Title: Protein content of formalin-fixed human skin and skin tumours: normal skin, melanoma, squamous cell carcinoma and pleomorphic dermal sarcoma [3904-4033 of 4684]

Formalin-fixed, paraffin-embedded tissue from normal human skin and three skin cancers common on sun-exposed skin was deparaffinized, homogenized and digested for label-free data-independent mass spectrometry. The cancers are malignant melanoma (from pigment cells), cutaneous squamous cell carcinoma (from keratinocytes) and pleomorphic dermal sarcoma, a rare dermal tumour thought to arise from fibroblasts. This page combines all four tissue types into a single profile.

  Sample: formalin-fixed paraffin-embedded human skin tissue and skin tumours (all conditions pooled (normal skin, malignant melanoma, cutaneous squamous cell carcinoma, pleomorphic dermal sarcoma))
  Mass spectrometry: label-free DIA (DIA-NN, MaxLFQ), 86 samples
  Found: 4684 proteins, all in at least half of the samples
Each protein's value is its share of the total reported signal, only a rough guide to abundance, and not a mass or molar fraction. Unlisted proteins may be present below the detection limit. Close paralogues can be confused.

{"Symbol": "BRD4", "Accession": "O60885", "Description": "Bromodomain-containing protein 4", "Share (ppm)": 11, "Detected in": "55/86"}
{"Symbol": "NHSL3", "Accession": "Q9P206", "Description": "NHS-like protein 3", "Share (ppm)": 11, "Detected in": "50/86"}
{"Symbol": "MRPL48", "Accession": "Q96GC5", "Description": "Large ribosomal subunit protein mL48", "Share (ppm)": 11, "Detected in": "64/86"}
{"Symbol": "PXMP4", "Accession": "Q9Y6I8", "Description": "Peroxisomal membrane protein 4", "Share (ppm)": 11, "Detected in": "54/86"}
{"Symbol": "FERMT1", "Accession": "Q9BQL6", "Description": "Fermitin family homolog 1", "Share (ppm)": 11, "Detected in": "43/86"}
{"Symbol": "NDE1", "Accession": "Q9NXR1", "Description": "Nuclear distribution protein nudE homolog 1", "Share (ppm)": 11, "Detected in": "62/86"}
{"Symbol": "ARVCF", "Accession": "O00192", "Description": "Splicing regulator ARVCF", "Share (ppm)": 11, "Detected in": "59/86"}
{"Symbol": "MIEF1", "Accession": "Q9NQG6", "Description": "Mitochondrial dynamics protein MIEF1", "Share (ppm)": 11, "Detected in": "64/86"}
{"Symbol": "UTP25", "Accession": "Q68CQ4", "Description": "U3 small nucleolar RNA-associated protein 25 homolog", "Share (ppm)": 11, "Detected in": "60/86"}
{"Symbol": "LUC7L", "Accession": "Q9NQ29", "Description": "Putative RNA-binding protein Luc7-like 1", "Share (ppm)": 11, "Detected in": "50/86"}
{"Symbol": "ANKLE2", "Accession": "Q86XL3", "Description": "Ankyrin repeat and LEM domain-containing protein 2", "Share (ppm)": 11, "Detected in": "57/86"}
{"Symbol": "AHCTF1", "Accession": "Q8WYP5", "Description": "Protein ELYS", "Share (ppm)": 11, "Detected in": "63/86"}
{"Symbol": "PHYKPL", "Accession": "Q8IUZ5", "Description": "5-phosphohydroxy-L-lysine phospho-lyase", "Share (ppm)": 11, "Detected in": "49/86"}
{"Symbol": "HS2ST1", "Accession": "Q7LGA3", "Description": "Heparan sulfate 2-O-sulfotransferase 1", "Share (ppm)": 11, "Detected in": "45/86"}
{"Symbol": "WDR82", "Accession": "Q6UXN9", "Description": "WD repeat-containing protein 82", "Share (ppm)": 11, "Detected in": "68/86"}
{"Symbol": "DOP1B", "Accession": "Q9Y3R5", "Description": "Protein DOP1B", "Share (ppm)": 11, "Detected in": "68/86"}
{"Symbol": "STK38L", "Accession": "Q9Y2H1", "Description": "Serine/threonine-protein kinase 38-like", "Share (ppm)": 11, "Detected in": "62/86"}
{"Symbol": "MAN1A1", "Accession": "P33908", "Description": "Mannosyl-oligosaccharide 1,2-alpha-mannosidase IA", "Share (ppm)": 11, "Detected in": "56/86"}
{"Symbol": "PTPRS", "Accession": "Q13332", "Description": "Receptor-type tyrosine-protein phosphatase S", "Share (ppm)": 11, "Detected in": "59/86"}
{"Symbol": "TRIM2", "Accession": "Q9C040", "Description": "Tripartite motif-containing protein 2", "Share (ppm)": 11, "Detected in": "52/86"}
{"Symbol": "SNRPC", "Accession": "P09234", "Description": "U1 small nuclear ribonucleoprotein C", "Share (ppm)": 11, "Detected in": "57/86"}
{"Symbol": "INPP4B", "Accession": "O15327", "Description": "Inositol polyphosphate 4-phosphatase type II", "Share (ppm)": 11, "Detected in": "68/86"}
{"Symbol": "CIAO3", "Accession": "Q9H6Q4", "Description": "Cytosolic iron-sulfur assembly component 3", "Share (ppm)": 11, "Detected in": "43/86"}
{"Symbol": "CDK4", "Accession": "P11802", "Description": "Cyclin-dependent kinase 4", "Share (ppm)": 11, "Detected in": "57/86"}
{"Symbol": "AKAP13", "Accession": "Q12802", "Description": "A-kinase anchor protein 13", "Share (ppm)": 11, "Detected in": "60/86"}
{"Symbol": "TFB1M", "Accession": "Q8WVM0", "Description": "Dimethyladenosine transferase 1, mitochondrial", "Share (ppm)": 11, "Detected in": "54/86"}
{"Symbol": "JAK1", "Accession": "P23458", "Description": "Tyrosine-protein kinase JAK1", "Share (ppm)": 11, "Detected in": "59/86"}
{"Symbol": "PARVB", "Accession": "Q9HBI1", "Description": "Beta-parvin", "Share (ppm)": 11, "Detected in": "70/86"}
{"Symbol": "OCRL", "Accession": "Q01968", "Description": "Inositol polyphosphate 5-phosphatase OCRL", "Share (ppm)": 11, "Detected in": "65/86"}
{"Symbol": "INTS7", "Accession": "Q9NVH2", "Description": "Integrator complex subunit 7", "Share (ppm)": 11, "Detected in": "49/86"}
{"Symbol": "ARRDC1", "Accession": "Q8N5I2", "Description": "Arrestin domain-containing protein 1", "Share (ppm)": 11, "Detected in": "59/86"}
{"Symbol": "DIP2A", "Accession": "Q14689", "Description": "Disco-interacting protein 2 homolog A", "Share (ppm)": 11, "Detected in": "65/86"}
{"Symbol": "MEMO1", "Accession": "Q9Y316", "Description": "Protein MEMO1", "Share (ppm)": 11, "Detected in": "60/86"}
{"Symbol": "GPKOW", "Accession": "Q92917", "Description": "G-patch domain and KOW motifs-containing protein", "Share (ppm)": 11, "Detected in": "51/86"}
{"Symbol": "BMS1", "Accession": "Q14692", "Description": "Ribosome biogenesis protein BMS1 homolog", "Share (ppm)": 11, "Detected in": "53/86"}
{"Symbol": "INTS5", "Accession": "Q6P9B9", "Description": "Integrator complex subunit 5", "Share (ppm)": 11, "Detected in": "70/86"}
{"Symbol": "FIG4", "Accession": "Q92562", "Description": "Polyphosphoinositide phosphatase", "Share (ppm)": 11, "Detected in": "55/86"}
{"Symbol": "ARHGAP9", "Accession": "Q9BRR9", "Description": "Rho GTPase-activating protein 9", "Share (ppm)": 11, "Detected in": "67/86"}
{"Symbol": "NOL7", "Accession": "Q9UMY1", "Description": "U3 small nucleolar RNA-associated protein NOL7", "Share (ppm)": 11, "Detected in": "43/86"}
{"Symbol": "TRAPPC12", "Accession": "Q8WVT3", "Description": "Trafficking protein particle complex subunit 12", "Share (ppm)": 11, "Detected in": "52/86"}
{"Symbol": "RNF31", "Accession": "Q96EP0", "Description": "E3 ubiquitin-protein ligase RNF31", "Share (ppm)": 11, "Detected in": "63/86"}
{"Symbol": "CD93", "Accession": "Q9NPY3", "Description": "Complement component C1q receptor", "Share (ppm)": 11, "Detected in": "54/86"}
{"Symbol": "TRIM22", "Accession": "Q8IYM9", "Description": "E3 ubiquitin-protein ligase TRIM22", "Share (ppm)": 11, "Detected in": "49/86"}
{"Symbol": "DIDO1", "Accession": "Q9BTC0", "Description": "Death-inducer obliterator 1", "Share (ppm)": 11, "Detected in": "58/86"}
{"Symbol": "PCID2", "Accession": "Q5JVF3", "Description": "PCI domain-containing protein 2", "Share (ppm)": 11, "Detected in": "63/86"}
{"Symbol": "MMP19", "Accession": "Q99542", "Description": "Matrix metalloproteinase-19", "Share (ppm)": 11, "Detected in": "52/86"}
{"Symbol": "ATG2A", "Accession": "Q2TAZ0", "Description": "Autophagy-related protein 2 homolog A", "Share (ppm)": 11, "Detected in": "53/86"}
{"Symbol": "TBC1D10B", "Accession": "Q4KMP7", "Description": "TBC1 domain family member 10B", "Share (ppm)": 11, "Detected in": "64/86"}
{"Symbol": "BLOC1S3", "Accession": "Q6QNY0", "Description": "Biogenesis of lysosome-related organelles complex 1 subunit 3", "Share (ppm)": 11, "Detected in": "52/86"}
{"Symbol": "LYRM4", "Accession": "Q9HD34", "Description": "LYR motif-containing protein 4", "Share (ppm)": 11, "Detected in": "57/86"}
{"Symbol": "HACL1", "Accession": "Q9UJ83", "Description": "2-hydroxyacyl-CoA lyase 1", "Share (ppm)": 11, "Detected in": "49/86"}
{"Symbol": "MAPK9", "Accession": "P45984", "Description": "Mitogen-activated protein kinase 9", "Share (ppm)": 11, "Detected in": "57/86"}
{"Symbol": "NEDD4", "Accession": "P46934", "Description": "E3 ubiquitin-protein ligase NEDD4", "Share (ppm)": 11, "Detected in": "55/86"}
{"Symbol": "NCOR2", "Accession": "Q9Y618", "Description": "Nuclear receptor corepressor 2", "Share (ppm)": 11, "Detected in": "63/86"}
{"Symbol": "CYP20A1", "Accession": "Q6UW02", "Description": "Cytochrome P450 20A1", "Share (ppm)": 11, "Detected in": "61/86"}
{"Symbol": "DCAF7", "Accession": "P61962", "Description": "DDB1- and CUL4-associated factor 7", "Share (ppm)": 11, "Detected in": "57/86"}
{"Symbol": "SBNO1", "Accession": "A3KN83", "Description": "Protein strawberry notch homolog 1", "Share (ppm)": 11, "Detected in": "53/86"}
{"Symbol": "HSPA12B", "Accession": "Q96MM6", "Description": "Heat shock 70 kDa protein 12B", "Share (ppm)": 11, "Detected in": "58/86"}
{"Symbol": "CNPY4", "Accession": "Q8N129", "Description": "Protein canopy homolog 4", "Share (ppm)": 11, "Detected in": "45/86"}
{"Symbol": "EIF2B2", "Accession": "P49770", "Description": "Translation initiation factor eIF2B subunit beta", "Share (ppm)": 11, "Detected in": "62/86"}
{"Symbol": "PKLR", "Accession": "P30613", "Description": "Pyruvate kinase PKLR", "Share (ppm)": 11, "Detected in": "49/86"}
{"Symbol": "APOBR", "Accession": "Q0VD83", "Description": "Apolipoprotein B receptor", "Share (ppm)": 11, "Detected in": "65/86"}
{"Symbol": "GNE", "Accession": "Q9Y223", "Description": "Bifunctional UDP-N-acetylglucosamine 2-epimerase/N-acetylmannosamine kinase", "Share (ppm)": 11, "Detected in": "53/86"}
{"Symbol": "NUDT2", "Accession": "P50583", "Description": "Bis(5'-nucleosyl)-tetraphosphatase [asymmetrical]", "Share (ppm)": 11, "Detected in": "62/86"}
{"Symbol": "CHMP7", "Accession": "Q8WUX9", "Description": "Charged multivesicular body protein 7", "Share (ppm)": 11, "Detected in": "63/86"}
{"Symbol": "IDUA", "Accession": "P35475", "Description": "Alpha-L-iduronidase", "Share (ppm)": 11, "Detected in": "59/86"}
{"Symbol": "SCPEP1", "Accession": "Q9HB40", "Description": "Retinoid-inducible serine carboxypeptidase", "Share (ppm)": 11, "Detected in": "43/86"}
{"Symbol": "RNF20", "Accession": "Q5VTR2", "Description": "E3 ubiquitin-protein ligase BRE1A", "Share (ppm)": 11, "Detected in": "53/86"}
{"Symbol": "USP40", "Accession": "Q9NVE5", "Description": "Ubiquitin carboxyl-terminal hydrolase 40", "Share (ppm)": 11, "Detected in": "52/86"}
{"Symbol": "EIF2AK4", "Accession": "Q9P2K8", "Description": "eIF-2-alpha kinase GCN2", "Share (ppm)": 11, "Detected in": "52/86"}
{"Symbol": "GABARAP", "Accession": "O95166", "Description": "Gamma-aminobutyric acid receptor-associated protein", "Share (ppm)": 11, "Detected in": "62/86"}
{"Symbol": "MRPS31", "Accession": "Q92665", "Description": "Small ribosomal subunit protein mS31", "Share (ppm)": 11, "Detected in": "55/86"}
{"Symbol": "CNRIP1", "Accession": "Q96F85", "Description": "CB1 cannabinoid receptor-interacting protein 1", "Share (ppm)": 10, "Detected in": "51/86"}
{"Symbol": "N4BP1", "Accession": "O75113", "Description": "NEDD4-binding protein 1", "Share (ppm)": 10, "Detected in": "54/86"}
{"Symbol": "GPR107", "Accession": "Q5VW38", "Description": "Protein GPR107", "Share (ppm)": 10, "Detected in": "54/86"}
{"Symbol": "DHX37", "Accession": "Q8IY37", "Description": "Probable ATP-dependent RNA helicase DHX37", "Share (ppm)": 10, "Detected in": "62/86"}
{"Symbol": "PFDN5", "Accession": "Q99471", "Description": "Prefoldin subunit 5", "Share (ppm)": 10, "Detected in": "70/86"}
{"Symbol": "DOCK6", "Accession": "Q96HP0", "Description": "Dedicator of cytokinesis protein 6", "Share (ppm)": 10, "Detected in": "62/86"}
{"Symbol": "FIBP", "Accession": "O43427", "Description": "Acidic fibroblast growth factor intracellular-binding protein", "Share (ppm)": 10, "Detected in": "53/86"}
{"Symbol": "MICALL1", "Accession": "Q8N3F8", "Description": "MICAL-like protein 1", "Share (ppm)": 10, "Detected in": "66/86"}
{"Symbol": "BNIP1", "Accession": "Q12981", "Description": "Vesicle transport protein SEC20", "Share (ppm)": 10, "Detected in": "50/86"}
{"Symbol": "RPTOR", "Accession": "Q8N122", "Description": "Regulatory-associated protein of mTOR", "Share (ppm)": 10, "Detected in": "67/86"}
{"Symbol": "REEP6", "Accession": "Q96HR9", "Description": "Receptor expression-enhancing protein 6", "Share (ppm)": 10, "Detected in": "49/86"}
{"Symbol": "CLIP2", "Accession": "Q9UDT6", "Description": "CAP-Gly domain-containing linker protein 2", "Share (ppm)": 10, "Detected in": "53/86"}
{"Symbol": "STK39", "Accession": "Q9UEW8", "Description": "STE20/SPS1-related proline-alanine-rich protein kinase", "Share (ppm)": 10, "Detected in": "71/86"}
{"Symbol": "STK3", "Accession": "Q13188", "Description": "Serine/threonine-protein kinase 3", "Share (ppm)": 10, "Detected in": "51/86"}
{"Symbol": "SLAIN2", "Accession": "Q9P270", "Description": "SLAIN motif-containing protein 2", "Share (ppm)": 10, "Detected in": "61/86"}
{"Symbol": "PPIC", "Accession": "P45877", "Description": "Peptidyl-prolyl cis-trans isomerase C", "Share (ppm)": 10, "Detected in": "66/86"}
{"Symbol": "GBP6", "Accession": "Q6ZN66", "Description": "Guanylate-binding protein 6", "Share (ppm)": 10, "Detected in": "47/86"}
{"Symbol": "MOSPD2", "Accession": "Q8NHP6", "Description": "Motile sperm domain-containing protein 2", "Share (ppm)": 10, "Detected in": "57/86"}
{"Symbol": "ANAPC5", "Accession": "Q9UJX4", "Description": "Anaphase-promoting complex subunit 5", "Share (ppm)": 10, "Detected in": "55/86"}
{"Symbol": "MRPS9", "Accession": "P82933", "Description": "Small ribosomal subunit protein uS9m", "Share (ppm)": 10, "Detected in": "50/86"}
{"Symbol": "GJA1", "Accession": "P17302", "Description": "Gap junction alpha-1 protein", "Share (ppm)": 10, "Detected in": "47/86"}
{"Symbol": "FCSK", "Accession": "Q8N0W3", "Description": "L-fucose kinase", "Share (ppm)": 10, "Detected in": "66/86"}
{"Symbol": "NUB1", "Accession": "Q9Y5A7", "Description": "NEDD8 ultimate buster 1", "Share (ppm)": 10, "Detected in": "53/86"}
{"Symbol": "RNASEL", "Accession": "Q05823", "Description": "2-5A-dependent ribonuclease", "Share (ppm)": 10, "Detected in": "64/86"}
{"Symbol": "MEST", "Accession": "Q5EB52", "Description": "Mesoderm-specific transcript homolog protein", "Share (ppm)": 10, "Detected in": "48/86"}
{"Symbol": "DHX57", "Accession": "Q6P158", "Description": "Putative ATP-dependent RNA helicase DHX57", "Share (ppm)": 10, "Detected in": "58/86"}
{"Symbol": "GATAD2A", "Accession": "Q86YP4", "Description": "Transcriptional repressor p66-alpha", "Share (ppm)": 10, "Detected in": "58/86"}
{"Symbol": "SARG", "Accession": "Q9BW04", "Description": "Specifically androgen-regulated gene protein", "Share (ppm)": 10, "Detected in": "52/86"}
{"Symbol": "ANKRD44", "Accession": "Q8N8A2", "Description": "Serine/threonine-protein phosphatase 6 regulatory ankyrin repeat subunit B", "Share (ppm)": 10, "Detected in": "64/86"}
{"Symbol": "POLR2G", "Accession": "P62487", "Description": "DNA-directed RNA polymerase II subunit RPB7", "Share (ppm)": 10, "Detected in": "60/86"}
{"Symbol": "STEAP3", "Accession": "Q658P3", "Description": "Metalloreductase STEAP3", "Share (ppm)": 10, "Detected in": "44/86"}
{"Symbol": "ANAPC1", "Accession": "Q9H1A4", "Description": "Anaphase-promoting complex subunit 1", "Share (ppm)": 10, "Detected in": "56/86"}
{"Symbol": "WDR55", "Accession": "Q9H6Y2", "Description": "WD repeat-containing protein 55", "Share (ppm)": 10, "Detected in": "58/86"}
{"Symbol": "MTMR9", "Accession": "Q96QG7", "Description": "Myotubularin-related protein 9", "Share (ppm)": 10, "Detected in": "54/86"}
{"Symbol": "TRIM5", "Accession": "Q9C035", "Description": "Tripartite motif-containing protein 5", "Share (ppm)": 10, "Detected in": "53/86"}
{"Symbol": "MIA2", "Accession": "Q96PC5", "Description": "Melanoma inhibitory activity protein 2", "Share (ppm)": 10, "Detected in": "68/86"}
{"Symbol": "BCS1L", "Accession": "Q9Y276", "Description": "Mitochondrial chaperone BCS1", "Share (ppm)": 10, "Detected in": "71/86"}
{"Symbol": "CDK7", "Accession": "P50613", "Description": "Cyclin-dependent kinase 7", "Share (ppm)": 10, "Detected in": "63/86"}
{"Symbol": "HYCC1", "Accession": "Q9BYI3", "Description": "Hyccin", "Share (ppm)": 10, "Detected in": "54/86"}
{"Symbol": "LGALS8", "Accession": "O00214", "Description": "Galectin-8", "Share (ppm)": 10, "Detected in": "65/86"}
{"Symbol": "LOXL1", "Accession": "Q08397", "Description": "Lysyl oxidase homolog 1", "Share (ppm)": 10, "Detected in": "54/86"}
{"Symbol": "MTMR6", "Accession": "Q9Y217", "Description": "Phosphatidylinositol-3,5-bisphosphate 3-phosphatase MTMR6", "Share (ppm)": 10, "Detected in": "68/86"}
{"Symbol": "ARSA", "Accession": "P15289", "Description": "Arylsulfatase A", "Share (ppm)": 10, "Detected in": "62/86"}
{"Symbol": "TEX10", "Accession": "Q9NXF1", "Description": "Testis-expressed protein 10", "Share (ppm)": 10, "Detected in": "58/86"}
{"Symbol": "GOSR2", "Accession": "O14653", "Description": "Golgi SNAP receptor complex member 2", "Share (ppm)": 10, "Detected in": "55/86"}
{"Symbol": "SHFL", "Accession": "Q9NUL5", "Description": "Shiftless antiviral inhibitor of ribosomal frameshifting protein", "Share (ppm)": 10, "Detected in": "49/86"}
{"Symbol": "CXCL14", "Accession": "O95715", "Description": "C-X-C motif chemokine 14", "Share (ppm)": 10, "Detected in": "47/86"}
{"Symbol": "VASN", "Accession": "Q6EMK4", "Description": "Vasorin", "Share (ppm)": 10, "Detected in": "57/86"}
{"Symbol": "ALG11", "Accession": "Q2TAA5", "Description": "GDP-Man:Man(3)GlcNAc(2)-PP-Dol alpha-1,2-mannosyltransferase", "Share (ppm)": 10, "Detected in": "63/86"}
{"Symbol": "SEMA4B", "Accession": "Q9NPR2", "Description": "Semaphorin-4B", "Share (ppm)": 10, "Detected in": "59/86"}
{"Symbol": "TBC1D10A", "Accession": "Q9BXI6", "Description": "TBC1 domain family member 10A", "Share (ppm)": 10, "Detected in": "58/86"}
{"Symbol": "KDM2A", "Accession": "Q9Y2K7", "Description": "Lysine-specific demethylase 2A", "Share (ppm)": 10, "Detected in": "51/86"}
{"Symbol": "TUFT1", "Accession": "Q9NNX1", "Description": "Tuftelin", "Share (ppm)": 10, "Detected in": "48/86"}
{"Symbol": "WASHC3", "Accession": "Q9Y3C0", "Description": "WASH complex subunit 3", "Share (ppm)": 10, "Detected in": "45/86"}
{"Symbol": "PHKG2", "Accession": "P15735", "Description": "Phosphorylase b kinase gamma catalytic chain, liver/testis isoform", "Share (ppm)": 9.9, "Detected in": "53/86"}
{"Symbol": "TMEM87A", "Accession": "Q8NBN3", "Description": "Transmembrane protein 87A", "Share (ppm)": 9.9, "Detected in": "59/86"}
{"Symbol": "PPP2R5A", "Accession": "Q15172", "Description": "Serine/threonine-protein phosphatase 2A 56 kDa regulatory subunit alpha isoform", "Share (ppm)": 9.9, "Detected in": "57/86"}
{"Symbol": "GOLGA7", "Accession": "Q7Z5G4", "Description": "Golgin subfamily A member 7", "Share (ppm)": 9.9, "Detected in": "57/86"}